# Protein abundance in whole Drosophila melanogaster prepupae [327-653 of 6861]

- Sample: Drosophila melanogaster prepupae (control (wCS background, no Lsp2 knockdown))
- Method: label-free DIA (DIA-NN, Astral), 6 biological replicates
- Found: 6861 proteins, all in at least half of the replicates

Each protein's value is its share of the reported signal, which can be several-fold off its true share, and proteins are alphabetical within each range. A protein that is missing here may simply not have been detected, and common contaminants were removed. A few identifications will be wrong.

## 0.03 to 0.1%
Symbol,Protein
Act42A,Actin-42A
Aldh-III,Aldehyde dehydrogenase
Ar5,LD24679p
Arf1,ADP-ribosylation factor 1
beta-Spec,Spectrin beta chain
Bsg,"Basigin, isoform G"
CCT3,T-complex protein 1 subunit gamma
Cds,"Phosphatidate cytidylyltransferase, photoreceptor-specific"
CG1354,Obg-like ATPase 1
Chc,Clathrin heavy chain
Chd64,Transgelin
COX7A,"Cytochrome c oxidase subunit 7A, mitochondrial"
Cpr51A,Cuticular protein 51A
CtsB,"Cathepsin B1, isoform A"
Cyp4e2,Cytochrome P450 4e2
Dmel\CG10527,Farnesoic acid O-methyl transferase domain-containing protein
Dmel\CG11975,WD repeat domain phosphoinositide-interacting protein 3
Dmel\CG12171,RE01652p
Dmel\CG13321,RE03883p
Dmel\CG15369,GEO12084p1
Dmel\CG1674,"Uncharacterized protein, isoform L"
Dmel\CG1907,Mitochondrial 2-oxoglutarate/malate carrier protein
Dmel\CG31198,Aminopeptidase
Dmel\CG34215,GEO11311p1
Dmel\CG3808,tRNA (uracil(54)-C(5))-methyltransferase
Dmel\CG5391,LP04851p
Dmel\CG5756,"Uncharacterized protein, isoform C"
Dmel\CG7322,RH57257p
Dmel\CG9782,RE04467p
EbpIII,Ejaculatory bulb-specific protein 3
EP2317,"Uncharacterized protein, isoform D"
epsilonCOP,Coatomer subunit epsilon
Fbp,fructose-bisphosphatase
Fim,Fimbrin
Fit1,Unc-112-related protein
Fkbp39,39 kDa FK506-binding nuclear protein
Galphas,G protein alpha s subunit
Gel,Gelsolin
glob1,GEO09476p1
Got1,aspartate transaminase
GstD7,Glutathione S-transferase D7
GstE3,FI01423p
Hel25E,ATP-dependent RNA helicase WM6
Hexo1,beta-N-acetylhexosaminidase
His1,Histone H1
Hsc70-5,Heat shock 70 kDa protein cognate 5
Hsp27,Heat shock protein 27
hts,Protein hu-li tai shao
Idh3g,"Isocitrate dehydrogenase (NAD(+)) 3 non-catalytic subunit gamma, isoform A"
Inos,Inositol-3-phosphate synthase
Irc,GH11385p
Jon65Aiv,Jonah 65Aiv
kra,Protein krasavietz
Lam,Lamin Dm0
Lcp65Ag3,FI01403p
Ldsdh1,NADP-retinol dehydrogenase
levy,"Levy, isoform A"
lost,LD30155p
Lsd-1,Lipid storage droplets surface-binding protein 1
Manf,Mesencephalic astrocyte-derived neurotrophic factor homolog
March5,E3 ubiquitin-protein ligase MARCHF5
Mcad,"Medium-chain specific acyl-CoA dehydrogenase, mitochondrial"
Mfe2,Peroxisomal multifunctional enzyme type 2
mip120,Protein lin-54 homolog
Mlp84B,Muscle LIM protein Mlp84B
Msp300,Muscle-specific protein 300 kDa
Mtpalpha,enoyl-CoA hydratase
ND-13A,"NADH dehydrogenase [ubiquinone] iron-sulfur protein 6, mitochondrial"
ND-75,"NADH-ubiquinone oxidoreductase 75 kDa subunit, mitochondrial"
ND-ASHI,"NADH dehydrogenase [ubiquinone] 1 beta subcomplex subunit 8, mitochondrial"
ND-B17,GM23292p
ND-PDSW,NADH dehydrogenase [ubiquinone] 1 beta subcomplex subunit 10
NT5E-2,"Ecto-5'-nucleotidase 2, isoform A"
Oat,"Ornithine aminotransferase, mitochondrial"
Obp99a,General odorant-binding protein 99a
OstDelta,Dolichyl-diphosphooligosaccharide--protein glycosyltransferase subunit 2
otk2,Off-track2
pAbp,Polyadenylate-binding protein
Pfk,ATP-dependent 6-phosphofructokinase
Pgi,Glucose-6-phosphate isomerase
Phb1,Prohibitin 1
Phb2,Prohibitin
Phgdh,GH03305p
Pp2A-29B,Serine/threonine-protein phosphatase PP2A 65 kDa regulatory subunit
Prat2,Amidophosphoribosyltransferase
Prosalpha3,Proteasome subunit alpha type-4
Prosalpha6,Proteasome subunit alpha type-1
Prosbeta2,Proteasome subunit beta
Prosbeta5,Proteasome subunit beta
Ptp69D,Tyrosine-protein phosphatase 69D
pug,"C-1-tetrahydrofolate synthase, cytoplasmic"
RpL22,Large ribosomal subunit protein eL22
RpL35,60S ribosomal protein L35
Rpn7,26S proteasome non-ATPase regulatory subunit 6
Rpn8,26S proteasome non-ATPase regulatory subunit 7
RpS21,Small ribosomal subunit protein eS21
RpS24,40S ribosomal protein S24
RpS27A,Ubiquitin-ribosomal protein eS31 fusion protein
Rpt3,26S proteasome regulatory complex subunit p48A
Rpt5,26S proteasome regulatory complex subunit p50
rush,Pleckstrin homology domain-containing family F member 1 homolog
RyR,Ryanodine receptor
Sar1,small monomeric GTPase
SdhB,"Succinate dehydrogenase [ubiquinone] iron-sulfur subunit, mitochondrial"
SerRS,serine--tRNA ligase
Shmt,Serine hydroxymethyltransferase
shot,"Short stop, isoform H"
smp-30,Regucalcin
Sodh1,Sorbitol dehydrogenase
Spn28Dc,Serine protease inhibitor 28Dc
Spn88Ea,Serine protease inhibitor 88Ea
sqd,RNA-binding protein squid
SrpRalpha,Signal recognition particle receptor subunit alpha homolog
Tep4,"Thioester-containing protein 4, isoform B"
Tig,Tiggrin
tmn,RE20510p
TpnC73F,"Troponin C, isoform 3"
Trap1,"Heat shock protein 75 kDa, mitochondrial"
Tsp42Ee,Tetraspanin
Uba1,E1 ubiquitin-activating enzyme
UQCR-14,Cytochrome b-c1 complex subunit 7
UQCR-6.4,GEO11443p1
Vap33,"VAMP-associated protein 33kDa, isoform A"
Vha100-2,V-type proton ATPase subunit a
VhaSFD,V-type proton ATPase subunit H
yellow-c,Protein yellow
Zasp52,PDZ and LIM domain protein Zasp

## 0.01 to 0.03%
Gene,Protein name
38C.55,Lysosomal Pro-X carboxypeptidase
Acadvl,"Very long-chain specific acyl-CoA dehydrogenase, mitochondrial"
Acbp8,LD35087p
Acsl,long-chain-fatty-acid--CoA ligase
Adss,Adenylosuccinate synthetase
Agbe,"1,4-alpha-glucan branching enzyme"
Ak2,Adenylate kinase 2
Alat,alanine transaminase
Aldh7A1,aldehyde dehydrogenase (NAD(+))
Alg12,"Dol-P-Man:Man(7)GlcNAc(2)-PP-Dol alpha-1,6-mannosyltransferase"
alien,COP9 signalosome complex subunit 2
alt,"Aluminum tubes, isoform G"
Ance,Angiotensin-converting enzyme
anon-WO0172774.89,"Uncharacterized protein, isoform A"
Arlr,Endoribonuclease Arlr
B52,Serine-arginine protein 55
bai,Transmembrane emp24 domain-containing protein bai
bcn92,LYR motif-containing protein 4 homolog
bero,UPAR/Ly6 domain-containing protein bero
Bhmt,Betaine-homocysteine S-methyltransferase
btsz,"Bitesize, isoform I"
CCT1,T-complex protein 1 subunit alpha
CCT6,T-complex protein 1 subunit zeta
CCT7,T-complex protein 1 subunit eta
CCT8,T-complex protein 1 subunit theta
CD98hc,alpha-glucosidase
CG11008,"Uncharacterized protein, isoform B"
CG3960,"Uncharacterized protein, isoform I"
CG5364,Dolichyl-diphosphooligosaccharide--protein glycosyltransferase subunit 1
CHOp24,"CHOp24, isoform A"
CK01296,Translocon-associated protein subunit gamma
Clc,Clathrin light chain
cm,AP-3 complex subunit mu
cora,Protein 4.1 homolog
Cpr49Ah,Cuticular protein 49Ah
CT11439,Leucine-rich repeat protein soc-2 homolog
CT27394,GEO08256p1
Ctl2,Choline transporter-like 2
ctp,"Cut up, isoform F"
CtsL1,Cathepsin L1
Cyp9b2,Cytochrome P450 9b2
Cys,Cystatin-like protein
Cyt-b5,Cytochrome b5
Dad1,Dolichyl-diphosphooligosaccharide--protein glycosyltransferase subunit DAD1
dgt2,Augmin complex subunit dgt2
Dhc64C,"Dynein heavy chain, cytoplasmic"
DIGF-1,"Uncharacterized protein, isoform A"
Dip-B,"Dipeptidase B, isoform A"
Dld,Dihydrolipoyl dehydrogenase
Dmel\CG10126,GH08978p
Dmel\CG10132,GH25853p
Dmel\CG11151,GEO07753p1
Dmel\CG1236,Glyoxylate reductase/hydroxypyruvate reductase
Dmel\CG15211,RE01453p
Dmel\CG1648,"Uncharacterized protein, isoform B"
Dmel\CG3223,GH08043p
Dmel\CG3356,HECT-type E3 ubiquitin transferase
Dmel\CG3609,"Trans-1,2-dihydrobenzene-1,2-diol dehydrogenase"
Dmel\CG4306,gamma-glutamylcyclotransferase
Dmel\CG4390,S-formylglutathione hydrolase
Dmel\CG5355,Prolyl endopeptidase
Dmel\CG6028,GH23390p
Dmel\CG6726,N-acyl-aliphatic-L-amino acid amidohydrolase
Dmel\CG8993,GEO01508p1
Dmel\CG9281,ATP-binding cassette sub-family F member 2
Dmel\CG9577,"Delta(3,5)-Delta(2,4)-dienoyl-CoA isomerase, mitochondrial"
Eb1,"Eb1, isoform A"
eca,Transmembrane emp24 domain-containing protein eca
eEF5,Eukaryotic translation initiation factor 5A
eff,Ubiquitin-conjugating enzyme E2-17 kDa
EG:34F3.5,EG:34F3.5 protein
EG:BACR7A4.14,EG:BACR7A4.14 protein
eIF1,Eukaryotic translation initiation factor eIF1
eIF3c,Eukaryotic translation initiation factor 3 subunit C
eIF3k,Eukaryotic translation initiation factor 3 subunit K
eIF4B,Eukaryotic initiation factor 4B
ergic53,"Ergic53, isoform A"
faf,Probable ubiquitin carboxyl-terminal hydrolase FAF
FASN3,Fatty acid synthase 3
fax,Failed axon connections
Fib,rRNA 2'-O-methyltransferase fibrillarin
fiz,"Fezzik, isoform A"
fon,"Fondue, isoform D"
Fundc1,RE45833p
Galphaq,G protein alpha q subunit
Gart,Trifunctional purine biosynthetic protein adenosine-3
Gasp,"Gasp, isoform A"
GCS2alpha,Glucosidase II subunit alpha
GluProRS,Bifunctional glutamate/proline--tRNA ligase
GlyRS,Glycine--tRNA ligase
Glys,Glycogen [starch] synthase
Gnpda,Glucosamine-6-phosphate deaminase
Grp170,Hypoxia up-regulated protein 1
Grx1,"Glutaredoxin-2, mitochondrial"
Grx3,LD40224p
GstE7,Glutathione S transferase E7
GstO2,"Glutathione S transferase O2, isoform B"
Hibadh,"3-hydroxyisobutyrate dehydrogenase, mitochondrial"
HINT1,"Histidine triad nucleotide binding protein 1, isoform B"
HIP/HIP-R,Hsc70-interacting protein 1
hlk,"Lethal (2) 01289, isoform F"
Hmu,Adipocyte plasma membrane-associated protein Hemomucin
Hn,Protein henna
Idgf2,"Imaginal disc growth factor 2, isoform B"
Karybeta3,FI07923p
Kr-h2,Krueppel homolog 2
mdy,O-acyltransferase
MFS3,Major facilitator superfamily transporter 3
Mgstl,glutathione transferase
Mitofilin,MICOS complex subunit Mic60
mt:CoI,Cytochrome c oxidase subunit 1
mtd,Oxidation resistance protein 1
Mtpbeta,acetyl-CoA C-acyltransferase
Nap1,LD21576p
ND-15,GH23780p
ND-49,Complex I-49kD
ND-51,"NADH dehydrogenase [ubiquinone] flavoprotein 1, mitochondrial"
ND-ACP,"Acyl carrier protein, mitochondrial"
ND-B14.5A,NADH dehydrogenase [ubiquinone] 1 alpha subcomplex subunit 7
ND-B14.5B,NADH dehydrogenase [ubiquinone] 1 subunit C2
ND-B16.6,NADH dehydrogenase [ubiquinone] 1 alpha subcomplex subunit 13
NP15.6,"NADH dehydrogenase [ubiquinone] 1 beta subcomplex subunit 11, mitochondrial"
Npc2g,"Niemann-Pick type C-2g, isoform A"
Ntf-2,MIP14975p
Obp56a,General odorant-binding protein 56a
Obsc,Protein Obscurin
Ost48,Dolichyl-diphosphooligosaccharide--protein glycosyltransferase 48 kDa subunit
p24-1,"P24-related-1, isoform A"
P32,CG6459 protein
Pdha,Pyruvate dehydrogenase E1 component subunit alpha
Pdxk,Pyridoxal kinase
Pebp1,LP12095p
Pep,Zinc finger protein on ecdysone puffs
pepCG10602,Leukotriene A(4) hydrolase
Phk-3,GEO07322p1
Pka-C1,cAMP-dependent protein kinase catalytic subunit 1
PolE2,DNA polymerase epsilon subunit 2
Prosalpha1,Proteasome subunit alpha type-6
Prosalpha5,Proteasome subunit alpha type-5
Prosbeta4,Proteasome subunit beta
Prosbeta6,Proteasome subunit beta type-1
Prosbeta7,Proteasome subunit beta type-4
Prp39,Pre-mRNA-processing factor 39
prtp,Thioredoxin domain-containing protein 5 homolog
Pu,GTP cyclohydrolase 1
Pxd,Peroxidase
QIL1,MICOS complex subunit MIC13 homolog QIL1
Rab1,FI01544p
Ran,GTP-binding nuclear protein Ran
REG,LD45860p
Rho1,Ras-like GTP-binding protein Rho1
RpL15,Large ribosomal subunit protein eL15
RpL24,Large ribosomal subunit protein eL24
RpL31,Large ribosomal subunit protein eL31
RpL36A,Large ribosomal subunit protein eL42
RpL38,Large ribosomal subunit protein eL38
Rpn1,26S proteasome non-ATPase regulatory subunit 2
Rpn10,26S proteasome non-ATPase regulatory subunit 4
Rpn2,26S proteasome non-ATPase regulatory subunit 1
Rpn6,26S proteasome non-ATPase regulatory subunit 11
Rpn9,26S proteasome non-ATPase regulatory subunit 13
RpS11,Small ribosomal subunit protein uS17
RpS17,Small ribosomal subunit protein eS17
Rpt4,Regulatory particle triple-A ATPase 4
Rpt6,26S proteasome regulatory subunit 8
Saf-B,"Scaffold attachment factor B, isoform B"
Sap47,Synapse-associated protein of 47 kDa
Sardh,Sarcosine dehydrogenase
Scot,"Succinyl-CoA:3-ketoacid-coenzyme A transferase, mitochondrial"
SdhA,"Succinate dehydrogenase [ubiquinone] flavoprotein subunit, mitochondrial"
SdhC,RH44771p
sea,Citrate transport protein
Sec23,Protein transport protein SEC23
Sec8,Exocyst complex component 4
sel,Protein seele
SF2,LD40489p
Sfxn1-3,Sideroflexin-1-3
Sgs5bis,Sgs5bis
Sk2,sphingosine kinase
slgA,"Proline dehydrogenase 1, mitochondrial"
Smyd4-3,"SET and MYND domain containing, class 4, member 3"
Sod1,Superoxide dismutase [Cu-Zn]
Spn55B,SD11922p
Stam,Jak pathway signal transduction adaptor molecule
su(r),Dihydropyrimidine dehydrogenase
ThrRS,threonine--tRNA ligase
TpnC25D,GEO07854p1
TppII,Tripeptidyl-peptidase 2
Tpr2,Tetratricopeptide repeat protein 2
Tps1,BcDNA.GH08860
Trp1,Translocation protein SEC62
Uev1A,GEO06356p1
UQCR-Q,Cytochrome b-c1 complex subunit 8
Vajk2,RH04334p
verm,"Vermiform, isoform I"
vib,MIP08680p
wal,Electron transfer flavoprotein subunit alpha
XNP,Transcriptional regulator ATRX homolog
zda,peptidylprolyl isomerase
zetaCOP,Coatomer subunit zeta